Energy metabolites in AMPK-knockout mouse bone marrow macrophages after 24 h of LPS stimulation

This comparison sets AMPK-knockout mouse bone marrow-derived macrophages treated with lipopolysaccharide (LPS) for 24 hours against untreated knockout cells. A targeted set of glycolytic, pentose phosphate, TCA cycle and cofactor metabolites was quantified. AMPK is a kinase activated when cellular energy falls. LPS engages TLR4 and reprograms activated macrophages toward aerobic glycolysis. Which AMPK subunit was knocked out is not stated.

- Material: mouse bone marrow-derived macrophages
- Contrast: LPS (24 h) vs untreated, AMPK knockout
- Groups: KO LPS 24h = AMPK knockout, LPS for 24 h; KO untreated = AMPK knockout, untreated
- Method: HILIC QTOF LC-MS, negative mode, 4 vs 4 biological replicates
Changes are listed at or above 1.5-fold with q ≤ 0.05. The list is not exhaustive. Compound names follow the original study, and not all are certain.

Of 18 compounds tested, 7 were higher and none lower in “KO LPS 24h” than in “KO untreated”.

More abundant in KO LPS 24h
- Phosphoenolpyruvic acid	84×, 4/4 agree
- 2-Phosphoglyceric acid or 3-Phosphoglyceric acid	4.4×, 4/4 agree
- Acetyl-CoA	4×, 4/4 agree
- Sedoheptulose 7-phosphate	3.8×, 4/4 agree
- Hexose phosphate	2.4×, 4/4 agree
- NADH	1.7×, 4/4 agree
- Fructose 1,6-bisphosphate	1.7×, 4/4 agree

Phosphoenolpyruvate rises most steeply, together with 2/3-phosphoglycerate, which points to accumulation of intermediates at the lower end of glycolysis. Acetyl-CoA, sedoheptulose 7-phosphate, hexose phosphate, fructose 1,6-bisphosphate and NADH also go up.